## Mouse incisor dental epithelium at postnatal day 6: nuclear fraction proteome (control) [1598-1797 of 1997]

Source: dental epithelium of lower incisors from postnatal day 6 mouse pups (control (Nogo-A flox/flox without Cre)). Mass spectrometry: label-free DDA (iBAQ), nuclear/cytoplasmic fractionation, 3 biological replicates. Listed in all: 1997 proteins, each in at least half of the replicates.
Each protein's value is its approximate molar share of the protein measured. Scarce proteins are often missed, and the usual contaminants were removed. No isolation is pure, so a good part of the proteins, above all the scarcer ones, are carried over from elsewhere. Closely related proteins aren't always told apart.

| Gene name | Name | Amount (ppm) | Found in |
| --- | --- | --- | --- |
| Ssr1 | Translocon-associated protein subunit alpha | 7.5 | 2/3 |
| Itgb4 | Integrin beta-4 | 7.5 | 3/3 |
| Igbp1/Igbp1b | Immunoglobulin-binding protein 1 | 7.4 | 3/3 |
| Ppp1r9b | Neurabin-2 | 7.4 | 2/3 |
| Pfdn2 | Prefoldin subunit 2 | 7.4 | 3/3 |
| Ndufv1 | NADH dehydrogenase [ubiquinone] flavoprotein 1, mitochondrial | 7.3 | 3/3 |
| Mecr | Enoyl-[acyl-carrier-protein] reductase, mitochondrial | 7.3 | 2/3 |
| Glrx3 | Glutaredoxin-3 | 7.3 | 3/3 |
| Sdf4 | 45 kDa calcium-binding protein | 7.3 | 3/3 |
| Tmem65 | Transmembrane protein 65 | 7.2 | 3/3 |
| Cpsf7 | Cleavage and polyadenylation specificity factor subunit 7 | 7.2 | 2/3 |
| Sirt5 | NAD-dependent protein deacylase sirtuin-5, mitochondrial | 7.2 | 3/3 |
| Unc119b | Protein unc-119 homolog B | 7.1 | 2/3 |
| Palmd | Palmdelphin | 7.1 | 2/3 |
| Akt1s1 | Proline-rich AKT1 substrate 1 | 7.1 | 2/3 |
| Ecm1 | Extracellular matrix protein 1 | 7.1 | 3/3 |
| Map1a | Microtubule-associated protein 1A | 7.1 | 3/3 |
| Stam2 | Signal transducing adapter molecule 2 | 7.1 | 3/3 |
| Cd2ap | CD2-associated protein | 7.1 | 3/3 |
| Nufip2 | FMR1-interacting protein NUFIP2 | 7 | 3/3 |
| Rhoc | Rho-related GTP-binding protein RhoC | 7 | 2/3 |
| Arpc5 | Actin-related protein 2/3 complex subunit 5 | 7 | 3/3 |
| Map7d1 | MAP7 domain-containing protein 1 | 7 | 3/3 |
| Dag1 | Dystroglycan 1 | 7 | 3/3 |
| Ppp2r5e | Serine/threonine-protein phosphatase 2A 56 kDa regulatory subunit epsilon isoform | 7 | 2/3 |
| Eif3e | Eukaryotic translation initiation factor 3 subunit E | 6.9 | 3/3 |
| Rab35 | Ras-related protein Rab-35 | 6.9 | 3/3 |
| Dpp4 | Dipeptidyl peptidase 4 | 6.9 | 3/3 |
| Sltm | SAFB-like transcription modulator | 6.9 | 3/3 |
| Akap13 | A-kinase anchor protein 13 | 6.9 | 3/3 |
| Rdh14 | Retinol dehydrogenase 14 | 6.9 | 3/3 |
| Xrn2 | 5'-3' exoribonuclease 2 | 6.9 | 3/3 |
| Tmprss11g | Transmembrane protease serine 11G | 6.8 | 2/3 |
| Ddx46 | Probable ATP-dependent RNA helicase DDX46 | 6.8 | 3/3 |
| Xpnpep1 | Xaa-Pro aminopeptidase 1 | 6.8 | 3/3 |
| Smpd1 | Sphingomyelin phosphodiesterase | 6.8 | 3/3 |
| Ppp4r3a | Serine/threonine-protein phosphatase 4 regulatory subunit 3A | 6.7 | 3/3 |
| Cnst | Consortin | 6.6 | 3/3 |
| Gstm5 | Glutathione S-transferase Mu 5 | 6.6 | 3/3 |
| Ppp1r12c | Protein phosphatase 1 regulatory subunit 12C | 6.6 | 3/3 |
| Arpc2 | Actin-related protein 2/3 complex subunit 2 | 6.6 | 3/3 |
| Prrc2a | Protein PRRC2A | 6.6 | 3/3 |
| Tia1 | Cytotoxic granule associated RNA binding protein TIA1 | 6.6 | 2/3 |
| Map4k4 | Mitogen-activated protein kinase kinase kinase kinase 4 | 6.6 | 3/3 |
| Cdc5l | Cell division cycle 5-like protein | 6.6 | 3/3 |
| Echdc1 | Ethylmalonyl-CoA decarboxylase | 6.5 | 3/3 |
| Mgll | Monoglyceride lipase | 6.5 | 2/3 |
| Spcs2 | Signal peptidase complex subunit 2 | 6.5 | 3/3 |
| Suco | SUN domain-containing ossification factor | 6.4 | 3/3 |
| Dab2 | Disabled homolog 2 | 6.4 | 3/3 |
| Cyp2f2 | Cytochrome P450 2F2 | 6.4 | 3/3 |
| Bag6 | Large proline-rich protein BAG6 | 6.4 | 2/3 |
| Snx1 | Sorting nexin-1 | 6.4 | 3/3 |
| Chmp1b2/Chmp1b1 | Charged multivesicular body protein 1B2 | 6.4 | 3/3 |
| Sel1l | Protein sel-1 homolog 1 | 6.4 | 3/3 |
| Smarca5 | SWI/SNF-related matrix-associated actin-dependent regulator of chromatin subfamily A member 5 | 6.3 | 3/3 |
| Amacr | Alpha-methylacyl-CoA racemase | 6.3 | 3/3 |
| Enpp3 | Ectonucleotide pyrophosphatase/phosphodiesterase family member 3 | 6.3 | 3/3 |
| Rabep2 | Rab GTPase-binding effector protein 2 | 6.3 | 3/3 |
| Eif3h | Eukaryotic translation initiation factor 3 subunit H | 6.3 | 3/3 |
| Col5a2 | Collagen alpha-2(V) chain | 6.3 | 3/3 |
| Antxr1 | Anthrax toxin receptor 1 | 6.2 | 3/3 |
| Gatad2a | Transcriptional repressor p66 alpha | 6.2 | 3/3 |
| Acp6 | Lysophosphatidic acid phosphatase type 6 | 6.2 | 3/3 |
| Pdlim5 | PDZ and LIM domain protein 5 | 6.2 | 3/3 |
| Ddx21 | Nucleolar RNA helicase 2 | 6.2 | 3/3 |
| Pspc1 | Paraspeckle component 1 | 6.1 | 3/3 |
| Timp2 | Metalloproteinase inhibitor 2 | 6.1 | 3/3 |
| Ppm1a | Protein phosphatase 1A | 6.1 | 3/3 |
| Arhgef2 | Rho guanine nucleotide exchange factor 2 | 6.1 | 3/3 |
| Washc2 | WASH complex subunit 2 | 6.1 | 3/3 |
| Blvra | Biliverdin reductase A | 6 | 3/3 |
| Ccdc124 | Coiled-coil domain-containing protein 124 | 6 | 3/3 |
| Eif4g3 | Eukaryotic translation initiation factor 4 gamma 3 | 5.9 | 3/3 |
| Aldoc | Fructose-bisphosphate aldolase C | 5.9 | 3/3 |
| Gps1 | COP9 signalosome complex subunit 1 | 5.9 | 2/3 |
| Man2b2 | Epididymis-specific alpha-mannosidase | 5.9 | 3/3 |
| Eno3 | Beta-enolase | 5.8 | 2/3 |
| Nudcd3 | NudC domain-containing protein 3 | 5.8 | 3/3 |
| Paox | Peroxisomal N(1)-acetyl-spermine/spermidine oxidase | 5.8 | 3/3 |
| Uba6 | Ubiquitin-like modifier-activating enzyme 6 | 5.8 | 3/3 |
| Esrp1 | Epithelial splicing regulatory protein 1 | 5.7 | 3/3 |
| Erap1 | Endoplasmic reticulum aminopeptidase 1 | 5.7 | 3/3 |
| Skt | Sickle tail protein | 5.7 | 3/3 |
| Smarcd2 | SWI/SNF-related matrix-associated actin-dependent regulator of chromatin subfamily D member 2 | 5.6 | 3/3 |
| Il6st | Interleukin-6 receptor subunit beta | 5.6 | 2/3 |
| Enam | Enamelin | 5.6 | 3/3 |
| Plec | Plectin | 5.5 | 3/3 |
| Fzd1 | Frizzled-1 | 5.5 | 2/3 |
| Pdhx | Pyruvate dehydrogenase protein X component, mitochondrial | 5.5 | 2/3 |
| Capn1 | Calpain-1 catalytic subunit | 5.5 | 3/3 |
| Itga8 | Integrin alpha-8 | 5.5 | 3/3 |
| Ppp1r7 | Protein phosphatase 1 regulatory subunit 7 | 5.5 | 3/3 |
| Rpa1 | Replication protein A 70 kDa DNA-binding subunit | 5.4 | 3/3 |
| Sparc | SPARC | 5.4 | 2/3 |
| Nln | Neurolysin, mitochondrial | 5.4 | 3/3 |
| Rangap1 | Ran GTPase-activating protein 1 | 5.4 | 3/3 |
| Atxn10 | Ataxin-10 | 5.3 | 3/3 |
| Itprid2 | Protein ITPRID2 | 5.3 | 3/3 |
| Pum2 | Pumilio homolog 2 | 5.3 | 2/3 |
| Mtarc2 | Mitochondrial amidoxime reducing component 2 | 5.2 | 3/3 |
| Rbm25 | RNA-binding protein 25 | 5.2 | 2/3 |
| Gab1 | GRB2-associated-binding protein 1 | 5.2 | 3/3 |
| Ythdf3 | YTH domain-containing family protein 3 | 5.2 | 3/3 |
| Kat7 | Histone acetyltransferase KAT7 | 5.2 | 3/3 |
| Gars1 | Glycine--tRNA ligase | 5.2 | 3/3 |
| Ddrgk1 | DDRGK domain-containing protein 1 | 5.2 | 3/3 |
| Fosl2 | Fos-related antigen 2 | 5.1 | 2/3 |
| Acad8 | Isobutyryl-CoA dehydrogenase, mitochondrial | 5 | 3/3 |
| Prodh2 | Hydroxyproline dehydrogenase | 5 | 2/3 |
| Yars1 | Tyrosine--tRNA ligase, cytoplasmic | 5 | 3/3 |
| Vti1b | Vesicle transport through interaction with t-SNAREs homolog 1B | 5 | 3/3 |
| Pym1 | Partner of Y14 and mago | 4.9 | 2/3 |
| Stim1 | Stromal interaction molecule 1 | 4.9 | 3/3 |
| Hsd17b12 | Very-long-chain 3-oxoacyl-CoA reductase | 4.9 | 2/3 |
| Rprd2 | Regulation of nuclear pre-mRNA domain-containing protein 2 | 4.9 | 3/3 |
| Cers2 | Ceramide synthase 2 | 4.9 | 3/3 |
| Camk2d | Calcium/calmodulin-dependent protein kinase type II subunit delta | 4.9 | 3/3 |
| Ctnnbl1 | Beta-catenin-like protein 1 | 4.8 | 2/3 |
| Fbxo6 | F-box only protein 6 | 4.8 | 3/3 |
| Nasp | Nuclear autoantigenic sperm protein | 4.8 | 3/3 |
| Zmym2 | Zinc finger MYM-type protein 2 | 4.8 | 3/3 |
| Fam114a1 | Protein Noxp20 | 4.8 | 3/3 |
| Igf2bp2 | Insulin-like growth factor 2 mRNA-binding protein 2 | 4.8 | 3/3 |
| Kirrel1 | Kin of IRRE-like protein 1 | 4.8 | 3/3 |
| Golga2 | Golgin subfamily A member 2 | 4.7 | 3/3 |
| Eci2 | Enoyl-CoA delta isomerase 2 | 4.7 | 3/3 |
| Gdpd2 | Glycerophosphoinositol inositolphosphodiesterase GDPD2 | 4.7 | 3/3 |
| Glg1 | Golgi apparatus protein 1 | 4.6 | 3/3 |
| Serpinb10 | Serpin B10 | 4.6 | 3/3 |
| Mrps16 | Small ribosomal subunit protein bS16m | 4.6 | 2/3 |
| Slc25a24 | Mitochondrial adenyl nucleotide antiporter SLC25A24 | 4.6 | 2/3 |
| Wnk1 | Serine/threonine-protein kinase WNK1 | 4.5 | 3/3 |
| Smarca4 | SWI/SNF-related matrix-associated actin-dependent regulator of chromatin subfamily A member 4 | 4.5 | 2/3 |
| Brd4 | Bromodomain-containing protein 4 | 4.5 | 3/3 |
| Acat2 | Acetyl-CoA acetyltransferase, cytosolic | 4.5 | 3/3 |
| Xpo1 | Exportin-1 | 4.5 | 3/3 |
| Plcb3 | 1-phosphatidylinositol 4,5-bisphosphate phosphodiesterase beta-3 | 4.4 | 3/3 |
| Ctbp1/Ctbp2 | C-terminal-binding protein 1 | 4.4 | 3/3 |
| Cd109 | CD109 antigen | 4.4 | 3/3 |
| Oxsr1 | Serine/threonine-protein kinase OSR1 | 4.4 | 3/3 |
| Galk1 | Galactokinase | 4.3 | 2/3 |
| Guk1 | Guanylate kinase | 4.3 | 2/3 |
| Rftn2 | Raftlin-2 | 4.3 | 3/3 |
| Nop58 | Nucleolar protein 58 | 4.2 | 3/3 |
| Eif5 | Eukaryotic translation initiation factor 5 | 4.2 | 3/3 |
| Slc12a4 | Solute carrier family 12 member 4 | 4.2 | 2/3 |
| Ndufs3 | NADH dehydrogenase [ubiquinone] iron-sulfur protein 3, mitochondrial | 4.2 | 3/3 |
| Mapk1 | Mitogen-activated protein kinase 1 | 4.2 | 2/3 |
| Gtf2f1 | General transcription factor IIF subunit 1 | 4.2 | 2/3 |
| Fscn1 | Fascin | 4.2 | 3/3 |
| Cand1 | Cullin-associated NEDD8-dissociated protein 1 | 4.1 | 3/3 |
| Gigyf2 | GRB10-interacting GYF protein 2 | 4.1 | 3/3 |
| Tm9sf2 | Transmembrane 9 superfamily member 2 | 4.1 | 2/3 |
| Rmdn3 | Regulator of microtubule dynamics protein 3 | 4.1 | 2/3 |
| Dnajc1 | DnaJ homolog subfamily C member 1 | 4 | 3/3 |
| Alox12 | Polyunsaturated fatty acid lipoxygenase ALOX12 | 4 | 3/3 |
| Copa | Coatomer subunit alpha | 4 | 3/3 |
| Nedd4 | E3 ubiquitin-protein ligase NEDD4 | 4 | 3/3 |
| Adam10 | Disintegrin and metalloproteinase domain-containing protein 10 | 4 | 3/3 |
| Kng1 | Kininogen-1 | 4 | 2/3 |
| Bzw2 | eIF5-mimic protein 1 | 4 | 2/3 |
| Sh3glb1 | Endophilin-B1 | 4 | 2/3 |
| Sirt2 | NAD-dependent protein deacetylase sirtuin-2 | 3.9 | 3/3 |
| Nhsl3 | NHS-like protein 3 | 3.9 | 3/3 |
| Fkbp15 | FK506-binding protein 15 | 3.9 | 3/3 |
| Pgam5 | Serine/threonine-protein phosphatase PGAM5, mitochondrial | 3.9 | 3/3 |
| Eif3l | Eukaryotic translation initiation factor 3 subunit L | 3.9 | 2/3 |
| Acsl1 | Long-chain-fatty-acid--CoA ligase 1 | 3.9 | 2/3 |
| Ptpn12 | Tyrosine-protein phosphatase non-receptor type 12 | 3.8 | 3/3 |
| Sdhc | Succinate dehydrogenase cytochrome b560 subunit, mitochondrial | 3.8 | 2/3 |
| Polr2e | DNA-directed RNA polymerases I, II, and III subunit RPABC1 | 3.8 | 2/3 |
| Slk | STE20-like serine/threonine-protein kinase | 3.8 | 3/3 |
| Hmbs | Porphobilinogen deaminase | 3.8 | 3/3 |
| Lonp1 | Lon protease homolog, mitochondrial | 3.8 | 3/3 |
| Ppp1r8 | Nuclear inhibitor of protein phosphatase 1 | 3.7 | 2/3 |
| Sec23a | Protein transport protein Sec23A | 3.7 | 2/3 |
| Hspa13 | Heat shock 70 kDa protein 13 | 3.7 | 2/3 |
| Entpd5 | Ectonucleoside triphosphate diphosphohydrolase 5 | 3.7 | 3/3 |
| Tjp2 | Tight junction protein 2 | 3.7 | 3/3 |
| Eif2a | Eukaryotic translation initiation factor 2A | 3.7 | 2/3 |
| Dido1 | Death-inducer obliterator 1 | 3.6 | 3/3 |
| Coro1b | Coronin-1B | 3.6 | 2/3 |
| Kank2 | KN motif and ankyrin repeat domain-containing protein 2 | 3.6 | 3/3 |
| Adsl | Adenylosuccinate lyase | 3.6 | 3/3 |
| Ppp2r5a | Serine/threonine-protein phosphatase 2A 56 kDa regulatory subunit alpha isoform | 3.6 | 3/3 |
| Gpx4 | Phospholipid hydroperoxide glutathione peroxidase GPX4 | 3.6 | 2/3 |
| Ndufa10 | NADH dehydrogenase [ubiquinone] 1 alpha subcomplex subunit 10, mitochondrial | 3.6 | 2/3 |
| Ylpm1 | YLP motif-containing protein 1 | 3.6 | 2/3 |
| Smarcc1 | SWI/SNF complex subunit SMARCC1 | 3.5 | 2/3 |
| Gpld1 | Phosphatidylinositol-glycan-specific phospholipase D | 3.4 | 2/3 |
| Dhx15 | ATP-dependent RNA helicase DHX15 | 3.4 | 3/3 |
| Ubxn4 | UBX domain-containing protein 4 | 3.4 | 3/3 |
| Cse1l | Exportin-2 | 3.4 | 3/3 |
| Esyt1 | Extended synaptotagmin-1 | 3.3 | 3/3 |
| Arglu1 | Arginine and glutamate-rich protein 1 | 3.3 | 2/3 |
| Dnajc3 | DnaJ homolog subfamily C member 3 | 3.3 | 3/3 |
| Dnm1 | Dynamin-1 | 3.3 | 2/3 |
| Ssrp1 | FACT complex subunit SSRP1 | 3.3 | 3/3 |
| Ergic1 | Endoplasmic reticulum-Golgi intermediate compartment protein 1 | 3.2 | 2/3 |